Pseudomonas aeruginosa PAO1 proteins captured by immobilized DXP synthase–activity-based probe adducts

DXP synthase (DXPS) is the thiamine diphosphate-dependent enzyme that starts the MEP pathway to isoprenoids by combining pyruvate with glyceraldehyde 3-phosphate. Its product also supplies thiamine and pyridoxal phosphate synthesis. P. aeruginosa DXPS was covalently labelled with ABP 1, an acetyl phosphonate probe that traps the enzyme in a closed dimeric state, and then immobilized. The adducts were incubated with lysate of the PAO1 strain, and bound proteins were compared with those from biotin control beads.

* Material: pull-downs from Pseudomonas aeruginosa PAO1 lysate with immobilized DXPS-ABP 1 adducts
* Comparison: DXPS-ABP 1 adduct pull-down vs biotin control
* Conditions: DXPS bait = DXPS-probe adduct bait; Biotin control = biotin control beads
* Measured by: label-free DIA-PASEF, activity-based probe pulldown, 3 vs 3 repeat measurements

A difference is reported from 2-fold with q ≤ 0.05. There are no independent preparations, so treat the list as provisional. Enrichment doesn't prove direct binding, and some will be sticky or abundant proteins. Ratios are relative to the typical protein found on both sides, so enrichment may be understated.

Of 1840 proteins compared, 57 were enriched.

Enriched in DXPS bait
* 1-deoxy-D-xylulose-5-phosphate synthase (dxs) [160×, 3/3 agree]
* UPF0301 protein AlgH (algH) [6.1×, 3/3 agree]
* Transketolase (tktA) [5.2×, 3/3 agree]
* NAD(P)/FAD-dependent oxidoreductase (PA0559) [4.4×, 3/3 agree]
* RNA-binding protein Hfq (hfq) [4×, 3/3 agree]
* Chitin-binding protein CbpD (cbpD) [3.9×, 3/3 agree]
* Adenosine 5'-phosphosulfate reductase (cysH) [3.6×, 3/3 agree]
* Large ribosomal subunit protein bL32 (rpmF) [3.5×, 3/3 agree]
* Cytochrome c5 (cycB) [3.2×, 3/3 agree]
* Cytochrome c4 (cc4) [3×, 3/3 agree]
* DUF805 domain-containing protein (PA0563) [2.9×, 3/3 agree]
* NAD-dependent protein deacylase 1 (cobB1) [2.9×, 3/3 agree]
* Uncharacterized protein (PA3835) [2.9×, 3/3 agree]
* Large ribosomal RNA subunit accumulation protein YceD (PA2971) [2.9×, 3/3 agree]
* Purine nucleoside phosphorylase PA4543 (PA4543) [2.7×, 3/3 agree]
* Large ribosomal subunit protein uL18 (rplR) [2.6×, 3/3 agree]
* Uncharacterized protein PA3922 (PA3922) [2.6×, 3/3 agree]
* Nucleoid-associated protein PA1533 (PA1533) [2.5×, 3/3 agree]
* DNA polymerase III subunit epsilon (dnaQ) [2.5×, 3/3 agree]
* Phosphate starvation-inducible protein (PA4874) [2.5×, 3/3 agree]
* Arginine/ornithine antiporter (arcD) [2.5×, 2/2 agree]
* Large ribosomal subunit protein uL29 (rpmC) [2.5×, 3/3 agree]
* Pyridoxal kinase PdxY (pdxY) [2.4×, 3/3 agree]
* Probable acyl-CoA dehydrogenase (PA3972) [2.4×, 3/3 agree]
* AmbC (ambC) [2.4×, 3/3 agree]
* 2-dehydro-3-deoxy-phosphogluconate aldolase (eda) [2.4×, 3/3 agree]
* Osmoprotectant NAGGN system M42 family peptidase (PA3461) [2.4×, 3/3 agree]
* ATP-dependent Clp protease adapter protein ClpS (clpS) [2.3×, 3/3 agree]
* Translational regulator CsrA (csrA) [2.3×, 3/3 agree]
* Thiol:disulfide interchange protein DsbA (dsbA) [2.3×, 3/3 agree]
* Small ribosomal subunit protein uS19 (rpsS) [2.2×, 3/3 agree]
* Malonate-semialdehyde dehydrogenase (bauC) [2.2×, 3/3 agree]
* DUF4124 domain-containing protein (PA4325) [2.2×, 3/3 agree]
* Ketol-acid reductoisomerase (NADP(+)) (ilvC) [2.2×, 3/3 agree]
* Pterin-4-alpha-carbinolamine dehydratase (phhB) [2.2×, 3/3 agree]
* Acetyltransferase PA5475 (PA5475) [2.2×, 3/3 agree]
* Peptidyl-prolyl cis-trans isomerase C (ppiC2) [2.1×, 3/3 agree]
* Morphogene protein BolA (bolA) [2.1×, 3/3 agree]
* Solute-binding protein family 3/N-terminal domain-containing protein (PA2902) [2.1×, 3/3 agree]
* Single-stranded DNA-binding protein (ssb) [2.1×, 3/3 agree]
* Probable outer membrane protein (PA1041) [2.1×, 3/3 agree]
* Soluble lytic transglycosylase B (sltB1) [2.1×, 3/3 agree]
* Peptidyl-prolyl cis-trans isomerase (ppiB) [2.1×, 3/3 agree]
* Gluconate dehydrogenase (PA2265) [2×, 3/3 agree]
* Peptide methionine sulfoxide reductase MsrB (msrB) [2×, 3/3 agree]
* Phosphoribosyl-AMP cyclohydrolase (hisI) [2×, 3/3 agree]
* endopeptidase La (PA4576) [2×, 3/3 agree]
* DUF934 domain-containing protein (PA1837) [2×, 3/3 agree]
* Phytase-like domain-containing protein (PA4966) [2×, 3/3 agree]
* Probable enoyl-CoA hydratase/isomerase (PA1821) [2×, 3/3 agree]
* Soluble pyridine nucleotide transhydrogenase (sthA) [2×, 3/3 agree]
* Large ribosomal subunit protein uL24 (rplX) [2×, 3/3 agree]
* Peptidoglycan-associated lipoprotein (pal) [2×, 3/3 agree]
* Probable solute-binding protein (PA1811) [2×, 3/3 agree]
* Succinate dehydrogenase cytochrome b556 subunit (sdhC) [2×, 3/3 agree]
* Probable cytochrome c (PA2266) [2×, 3/3 agree]
* Nicotinate phosphoribosyltransferase 1 (pncB1) [2×, 3/3 agree]

Apart from the bait, the enrichments are modest, topped by AlgH, transketolase (TktA) and an FAD-dependent oxidoreductase. The RNA chaperone Hfq and the cytochromes c4 and c5 also appear. Transketolase acts on glyceraldehyde 3-phosphate, one of the DXPS substrates, but co-capture from a lysate does not prove direct binding. The three replicates per group are technical repeats, not independent cultures, so the statistics do not capture biological variation.